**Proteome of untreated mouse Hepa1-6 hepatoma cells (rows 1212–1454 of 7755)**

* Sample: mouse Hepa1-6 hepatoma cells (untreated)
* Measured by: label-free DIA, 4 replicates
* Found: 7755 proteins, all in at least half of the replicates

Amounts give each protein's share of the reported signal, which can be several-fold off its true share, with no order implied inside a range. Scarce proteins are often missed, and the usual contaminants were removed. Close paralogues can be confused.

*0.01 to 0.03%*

| Gene name | Protein id | Name |
| --- | --- | --- |
| Aar2 | Q9D2V5 | Protein AAR2 homolog |
| Abcb1b | P06795 | ATP-dependent translocase ABCB1 |
| Acadm | P45952 | Medium-chain specific acyl-CoA dehydrogenase, mitochondrial |
| Acox1 | Q9R0H0 | Peroxisomal acyl-coenzyme A oxidase 1 |
| Acsl3 | Q9CZW4 | Fatty acid CoA ligase Acsl3 |
| Actr1b | Q8R5C5 | Beta-centractin |
| Adprh | P54923 | ADP-ribosylhydrolase ARH1 |
| Akap8 | Q9DBR0 | A-kinase anchor protein 8 |
| Ank2 | Q8C8R3 | Ankyrin-2 |
| Ano6 | Q6P9J9 | Anoctamin-6 |
| Ap1b1 | O35643 | AP-1 complex subunit beta-1 |
| Ap2a2 | P17427 | AP-2 complex subunit alpha-2 |
| Ap2b1 | Q9DBG3 | AP-2 complex subunit beta |
| Apaf1 | O88879 | Apoptotic protease-activating factor 1 |
| Apex1 | P28352 | DNA repair nuclease/redox regulator APEX1 |
| Arf6 | P62331 | ADP-ribosylation factor 6 |
| Arfgef2 | A2A5R2 | Brefeldin A-inhibited guanine nucleotide-exchange protein 2 |
| Arl6 | O88848 | ADP-ribosylation factor-like protein 6 |
| Arl6ip5 | Q8R5J9 | PRA1 family protein 3 |
| Arpp19 | P56212 | cAMP-regulated phosphoprotein 19 |
| Ash2l | Q91X20 | Set1/Ash2 histone methyltransferase complex subunit ASH2 |
| Atg7 | Q9D906 | Ubiquitin-like modifier-activating enzyme ATG7 |
| Atp6v0d1 | P51863 | V-type proton ATPase subunit d 1 |
| Atxn2l | Q7TQH0 | Ataxin-2-like protein |
| Bax | Q07813 | Apoptosis regulator BAX |
| Bclaf1 | Q8K019 | Bcl-2-associated transcription factor 1 |
| Ca2 | P00920 | Carbonic anhydrase 2 |
| Carm1 | Q9WVG6 | Histone-arginine methyltransferase CARM1 |
| Casp8 | O89110 | Caspase-8 |
| Cbx5 | Q61686 | Chromobox protein homolog 5 |
| Ccar1 | Q8CH18 | Cell division cycle and apoptosis regulator protein 1 |
| Cd82 | P40237 | CD82 antigen |
| Cdc27 | A2A6Q5 | Cell division cycle protein 27 homolog |
| Cdc73 | Q8JZM7 | Parafibromin |
| Cdv3 | Q4VAA2 | Protein CDV3 |
| Cisd1 | Q91WS0 | CDGSH iron-sulfur domain-containing protein 1 |
| Clns1a | Q61189 | Methylosome subunit pICln |
| Cope | O89079 | Coatomer subunit epsilon |
| Cops5 | O35864 | COP9 signalosome complex subunit 5 |
| Cops6 | O88545 | COP9 signalosome complex subunit 6 |
| Cox7a2 | P48771 | Cytochrome c oxidase subunit 7A2, mitochondrial |
| Cpsf6 | Q6NVF9 | Cleavage and polyadenylation specificity factor subunit 6 |
| Crot | Q9DC50 | Peroxisomal carnitine O-octanoyltransferase |
| Csnk2b | P67871 | Casein kinase II subunit beta |
| Ctnnb1 | Q02248 | Catenin beta-1 |
| Ctsl | P06797 | Procathepsin L |
| Cul1 | Q9WTX6 | Cullin-1 |
| Cul5 | Q9D5V5 | Cullin-5 |
| Cyp2s1 | Q9DBX6 | Cytochrome P450 2S1 |
| Dcaf1 | Q80TR8 | DDB1- and CUL4-associated factor 1 |
| Ddx47 | Q9CWX9 | Probable ATP-dependent RNA helicase DDX47 |
| Dek | Q7TNV0 | Protein DEK |
| Dhx8 | A2A4P0 | ATP-dependent RNA helicase DHX8 |
| Dimt1 | Q9D0D4 | Dimethyladenosine transferase |
| Dnaja2 | Q9QYJ0 | DnaJ homolog subfamily A member 2 |
| Dnajc7 | Q9QYI3 | DnaJ homolog subfamily C member 7 |
| Drg1 | P32233 | Developmentally-regulated GTP-binding protein 1 |
| Dusp3 | Q9D7X3 | Dual specificity protein phosphatase 3 |
| Egfr | Q01279 | Epidermal growth factor receptor |
| Ehd4 | Q9EQP2 | EH domain-containing protein 4 |
| Eif4b | Q8BGD9 | Eukaryotic translation initiation factor 4B |
| Enpep | P16406 | Glutamyl aminopeptidase |
| Ensa | P60840 | Alpha-endosulfine |
| Ep400 | Q8CHI8 | E1A-binding protein p400 |
| Ergic1 | Q9DC16 | Endoplasmic reticulum-Golgi intermediate compartment protein 1 |
| FAM120A | Q6A0A9 | Constitutive coactivator of PPAR-gamma-like protein 1 |
| Fbxo3 | Q9DC63 | F-box only protein 3 |
| Fen1 | P39749 | Flap endonuclease 1 |
| Fhit | O89106 | Bis(5'-adenosyl)-triphosphatase |
| Fkbp3 | Q62446 | Peptidyl-prolyl cis-trans isomerase FKBP3 |
| Flnc | Q8VHX6 | Filamin-C |
| Fmr1 | P35922 | Fragile X messenger ribonucleoprotein 1 |
| Ftl1 | P29391 | Ferritin light chain 1 |
| Fto | Q8BGW1 | Alpha-ketoglutarate-dependent dioxygenase FTO |
| Get3 | O54984 | ATPase GET3 |
| Gigyf1 | Q99MR1 | GRB10-interacting GYF protein 1 |
| Gigyf2 | Q6Y7W8 | GRB10-interacting GYF protein 2 |
| Git1 | Q68FF6 | ARF GTPase-activating protein GIT1 |
| Glg1 | Q61543 | Golgi apparatus protein 1 |
| Gna11 | P21278 | Guanine nucleotide-binding protein subunit alpha-11 |
| Gnpda1 | O88958 | Glucosamine-6-phosphate deaminase 1 |
| Gps1 | Q99LD4 | COP9 signalosome complex subunit 1 |
| Grwd1 | Q810D6 | Glutamate-rich WD repeat-containing protein 1 |
| Gstm2 | P15626 | Glutathione S-transferase Mu 2 |
| Heatr6 | Q6P1G0 | HEAT repeat-containing protein 6 |
| Helz | Q6DFV5 | Probable helicase with zinc finger domain |
| Hmox2 | O70252 | Heme oxygenase 2 |
| Hsd17b11 | Q9EQ06 | Estradiol 17-beta-dehydrogenase 11 |
| Iap | P03975 | IgE-binding protein |
| Ikbkg | O88522 | NF-kappa-B essential modulator |
| Ilf2 | Q9CXY6 | Interleukin enhancer-binding factor 2 |
| Itm2c | Q91VK4 | Integral membrane protein 2C |
| Lamtor5 | Q9D1L9 | Ragulator complex protein LAMTOR5 |
| Lars1 | Q8BMJ2 | Leucine--tRNA ligase, cytoplasmic |
| Lpcat3 | Q91V01 | Lysophospholipid acyltransferase 5 |
| Lpp | Q8BFW7 | Lipoma-preferred partner homolog |
| Lsm2 | O35900 | U6 snRNA-associated Sm-like protein LSm2 |
| Lta4h | P24527 | Leukotriene A-4 hydrolase |
| Luc7l | Q9CYI4 | Putative RNA-binding protein Luc7-like 1 |
| Luc7l2 | Q7TNC4 | Putative RNA-binding protein Luc7-like 2 |
| Manf | Q9CXI5 | Mesencephalic astrocyte-derived neurotrophic factor |
| Map1lc3b | Q9CQV6 | Microtubule-associated protein 1 light chain 3 beta |
| Map2k1 | P31938 | Dual specificity mitogen-activated protein kinase kinase 1 |
| Mapk1 | P63085 | Mitogen-activated protein kinase 1 |
| Mapkap1 | Q8BKH7 | Target of rapamycin complex 2 subunit MAPKAP1 |
| Mark2 | Q05512 | Serine/threonine-protein kinase MARK2 |
| Mecr | Q9DCS3 | Enoyl-[acyl-carrier-protein] reductase, mitochondrial |
| Mesd | Q9ERE7 | LRP chaperone MESD |
| Metap1 | Q8BP48 | Methionine aminopeptidase 1 |
| Mlec | Q6ZQI3 | Malectin |
| Mrps14 | Q9CR88 | Small ribosomal subunit protein uS14m |
| Mrps22 | Q9CXW2 | Small ribosomal subunit protein mS22 |
| Mta2 | Q9R190 | Metastasis-associated protein MTA2 |
| Mtch2 | Q791V5 | Mitochondrial carrier homolog 2 |
| Mtfr1 | Q99MB2 | Mitochondrial fission regulator 1 |
| Mtpap | Q9D0D3 | Poly(A) RNA polymerase, mitochondrial |
| Myadm | O35682 | Myeloid-associated differentiation marker |
| Mycbp | Q9EQS3 | c-Myc-binding protein |
| Mydgf | Q9CPT4 | Myeloid-derived growth factor |
| Naa10 | Q9QY36 | N-alpha-acetyltransferase 10 |
| Naa25 | Q8BWZ3 | N-alpha-acetyltransferase 25, NatB auxiliary subunit |
| Napa | Q9DB05 | Alpha-soluble NSF attachment protein |
| Ncbp1 | Q3UYV9 | Nuclear cap-binding protein subunit 1 |
| Ncbp3 | Q8BZR9 | Nuclear cap-binding protein subunit 3 |
| Ndrg1 | Q62433 | Protein NDRG1 |
| Ndufab1 | Q9CR21 | Acyl carrier protein, mitochondrial |
| Ndufaf5 | A2APY7 | Arginine-hydroxylase NDUFAF5, mitochondrial |
| Ndufs1 | Q91VD9 | NADH-ubiquinone oxidoreductase 75 kDa subunit, mitochondrial |
| Nedd1 | P33215 | Protein NEDD1 |
| Nedd4 | P46935 | E3 ubiquitin-protein ligase NEDD4 |
| Nherf1 | P70441 | Na(+)/H(+) exchange regulatory cofactor NHE-RF1 |
| Nif3l1 | Q9EQ80 | NIF3-like protein 1 |
| Nln | Q91YP2 | Neurolysin, mitochondrial |
| Npepps | Q11011 | Puromycin-sensitive aminopeptidase |
| Nudt21 | Q9CQF3 | Cleavage and polyadenylation specificity factor subunit 5 |
| Nup93 | Q8BJ71 | Nuclear pore complex protein Nup93 |
| Optn | Q8K3K8 | Optineurin |
| Osbpl3 | Q9DBS9 | Oxysterol-binding protein-related protein 3 |
| Oxsm | Q9D404 | 3-oxoacyl-[acyl-carrier-protein] synthase, mitochondrial |
| Pcbd1 | P61458 | Pterin-4-alpha-carbinolamine dehydratase |
| Pdzd11 | Q9CZG9 | PDZ domain-containing protein 11 |
| Pfdn5 | Q9WU28 | Prefoldin subunit 5 |
| Pgp | Q8CHP8 | Glycerol-3-phosphate phosphatase |
| Pgrmc2 | Q80UU9 | Membrane-associated progesterone receptor component 2 |
| Pitpna | P53810 | Phosphatidylinositol transfer protein alpha isoform |
| Plod3 | Q9R0E1 | Multifunctional procollagen lysine hydroxylase and glycosyltransferase LH3 |
| Pmm2 | Q9Z2M7 | Phosphomannomutase 2 |
| Pnpt1 | Q8K1R3 | Polyribonucleotide nucleotidyltransferase 1, mitochondrial |
| Poldip2 | Q91VA6 | Polymerase delta-interacting protein 2 |
| Poldip3 | Q8BG81 | Polymerase delta-interacting protein 3 |
| Pole3 | Q9JKP7 | DNA polymerase epsilon subunit 3 |
| Ppfibp1 | Q8C8U0 | Liprin-beta-1 |
| Pphln1 | Q8K2H1 | Periphilin-1 |
| Ppip5k2 | Q6ZQB6 | Inositol hexakisphosphate and diphosphoinositol-pentakisphosphate kinase 2 |
| Ppme1 | Q8BVQ5 | Protein phosphatase methylesterase 1 |
| Ppp1cb | P62141 | Serine/threonine-protein phosphatase PP1-beta catalytic subunit |
| Ppp2r2a | Q6P1F6 | Serine/threonine-protein phosphatase 2A 55 kDa regulatory subunit B alpha isoform |
| Ppp2r5c | Q60996 | Serine/threonine-protein phosphatase 2A 56 kDa regulatory subunit gamma isoform |
| Prkag1 | O54950 | 5'-AMP-activated protein kinase subunit gamma-1 |
| Prpf3 | Q922U1 | U4/U6 small nuclear ribonucleoprotein Prp3 |
| Prpf8 | Q99PV0 | Pre-mRNA-processing-splicing factor 8 |
| Psmb7 | P70195 | Proteasome subunit beta type-7 |
| Psmd5 | Q8BJY1 | 26S proteasome non-ATPase regulatory subunit 5 |
| Psmd9 | Q9CR00 | 26S proteasome non-ATPase regulatory subunit 9 |
| Psmg4 | P0C7N9 | Proteasome assembly chaperone 4 |
| Ptpa | P58389 | Serine/threonine-protein phosphatase 2A activator |
| Ptpn11 | P35235 | Tyrosine-protein phosphatase non-receptor type 11 |
| Ptpre | P49446 | Receptor-type tyrosine-protein phosphatase epsilon |
| Pura | P42669 | Transcriptional activator protein Pur-alpha |
| Pygb | Q8CI94 | Glycogen phosphorylase, brain form |
| Qars1 | Q8BML9 | Glutamine--tRNA ligase |
| Rab10 | P61027 | Ras-related protein Rab-10 |
| Rala | P63321 | Ras-related protein Ral-A |
| Rbl1 | Q64701 | Retinoblastoma-like protein 1 |
| Rbm8a | Q9CWZ3 | RNA-binding protein 8A |
| Rbx1 | P62878 | E3 ubiquitin-protein ligase RBX1 |
| Rcc2 | Q8BK67 | Protein RCC2 |
| Rdx | P26043 | Radixin |
| Rfc3 | Q8R323 | Replication factor C subunit 3 |
| Rnf213 | E9Q555 | E3 ubiquitin-protein ligase RNF213 |
| Rnps1 | Q99M28 | RNA-binding protein with serine-rich domain 1 |
| Rras | P10833 | Ras-related protein R-Ras |
| Rrbp1 | Q99PL5 | Ribosome-binding protein 1 |
| Rrm1 | P07742 | Ribonucleoside-diphosphate reductase large subunit |
| Sae1 | Q9R1T2 | SUMO-activating enzyme subunit 1 |
| Samhd1 | Q60710 | Deoxynucleoside triphosphate triphosphohydrolase SAMHD1 |
| Samm50 | Q8BGH2 | Sorting and assembly machinery component 50 homolog |
| Sdf2 | Q9DCT5 | Stromal cell-derived factor 2 |
| Sec61g | P60060 | Protein transport protein Sec61 subunit gamma |
| Sf3a3 | Q9D554 | Splicing factor 3A subunit 3 |
| Sf3b2 | Q3UJB0 | Splicing factor 3B subunit 2 |
| Sf3b4 | Q8QZY9 | Splicing factor 3B subunit 4 |
| Slc25a11 | Q9CR62 | Mitochondrial 2-oxoglutarate/malate carrier protein |
| Slc7a1 | Q09143 | High affinity cationic amino acid transporter 1 |
| Slirp | Q9D8T7 | SRA stem-loop-interacting RNA-binding protein, mitochondrial |
| Smarca4 | Q3TKT4 | SWI/SNF-related matrix-associated actin-dependent regulator of chromatin subfamily A member 4 |
| Smarca5 | Q91ZW3 | SWI/SNF-related matrix-associated actin-dependent regulator of chromatin subfamily A member 5 |
| Smarcd2 | Q99JR8 | SWI/SNF-related matrix-associated actin-dependent regulator of chromatin subfamily D member 2 |
| Snx3 | O70492 | Sorting nexin-3 |
| Spcs1 | Q9D958 | Signal peptidase complex subunit 1 |
| Spcs3 | Q6ZWQ7 | Signal peptidase complex subunit 3 |
| Sri | Q6P069 | Sorcin |
| Srp9 | P49962 | Signal recognition particle 9 kDa protein |
| Srrt | Q99MR6 | Serrate RNA effector molecule homolog |
| Stim1 | P70302 | Stromal interaction molecule 1 |
| Stk4 | Q9JI11 | Serine/threonine-protein kinase 4 |
| Stoml2 | Q99JB2 | Stomatin-like protein 2, mitochondrial |
| Sugt1 | Q9CX34 | Protein SGT1 homolog |
| Supt16h | Q920B9 | FACT complex subunit SPT16 |
| Supv3l1 | Q80YD1 | ATP-dependent RNA helicase SUPV3L1, mitochondrial |
| Surf4 | Q64310 | Surfeit locus protein 4 |
| Tamm41 | Q3TUH1 | Phosphatidate cytidylyltransferase, mitochondrial |
| Tapbp | Q9R233 | Tapasin |
| Tbl3 | Q8C4J7 | Transducin beta-like protein 3 |
| Thop1 | Q8C1A5 | Thimet oligopeptidase |
| Tiam2 | Q6ZPF3 | Rho guanine nucleotide exchange factor TIAM2 |
| Tigar | Q8BZA9 | Fructose-2,6-bisphosphatase TIGAR |
| Timm44 | O35857 | Mitochondrial import inner membrane translocase subunit TIM44 |
| Tm9sf4 | Q8BH24 | Transmembrane 9 superfamily member 4 |
| Tst | P52196 | Thiosulfate sulfurtransferase |
| Uba2 | Q9Z1F9 | SUMO-activating enzyme subunit 2 |
| Uba6 | Q8C7R4 | Ubiquitin-like modifier-activating enzyme 6 |
| Ubap2l | Q80X50 | Ubiquitin-associated protein 2-like |
| Ube2k | P61087 | Ubiquitin-conjugating enzyme E2 K |
| Ubr5 | Q80TP3 | E3 ubiquitin-protein ligase UBR5 |
| Ubxn1 | Q922Y1 | UBX domain-containing protein 1 |
| Uchl3 | Q9JKB1 | Ubiquitin carboxyl-terminal hydrolase isozyme L3 |
| Uchl5 | Q9WUP7 | Ubiquitin carboxyl-terminal hydrolase isozyme L5 |
| Ufd1 | P70362 | Ubiquitin recognition factor in ER-associated degradation protein 1 |
| Uqcrb | Q9D855 | Cytochrome b-c1 complex subunit 7 |
| Uqcrfs1 | Q9CR68 | Cytochrome b-c1 complex subunit Rieske, mitochondrial |
| Uqcrq | Q9CQ69 | Cytochrome b-c1 complex subunit 8 |
| Usp19 | Q3UJD6 | Ubiquitin carboxyl-terminal hydrolase 19 |
| Usp9x | P70398 | Ubiquitin carboxyl-terminal hydrolase 9X |
| Vapb | Q9QY76 | Vesicle-associated membrane protein-associated protein B |
| Vps28 | Q9D1C8 | Vacuolar protein sorting-associated protein 28 homolog |
| Wbp4 | Q61048 | WW domain-binding protein 4 |
| Wdr12 | Q9JJA4 | Ribosome biogenesis protein WDR12 |
| Wdr43 | Q6ZQL4 | WD repeat-containing protein 43 |
| Wdr76 | A6PWY4 | WD repeat-containing protein 76 |
| Xpnpep1 | Q6P1B1 | Xaa-Pro aminopeptidase 1 |
| Zfand5 | O88878 | AN1-type zinc finger protein 5 |
| Znf462 | B1AWL2 | Zinc finger protein 462 |